# Plasmodium falciparum ATP-dependent RNA helicase (PF3D7_1445200)

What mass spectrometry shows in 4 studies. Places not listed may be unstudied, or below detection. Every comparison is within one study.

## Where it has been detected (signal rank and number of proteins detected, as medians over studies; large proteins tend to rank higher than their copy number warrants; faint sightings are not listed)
- gametocytes  #950 of 4300 (1 study)
- asexual blood stage (Plasmodium falciparum with Homo sapiens)  #1300 of 5900 (1 study)
- cultured cells  #1200 of 3800 (2 studies, 860 to 1500)
- cultured cells (Plasmodium falciparum with Homo sapiens)  #1000 of 2500 (1 study)

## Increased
- Plasmodium falciparum parasites in cultured human red blood cells, whole cell lysate; GID2 knockout vs wild type: 2.4× (n=5)

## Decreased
- Plasmodium falciparum gametocytes in cultured human red blood cells; GD1 knockout vs wild type, day 5: 1.6× (n=5)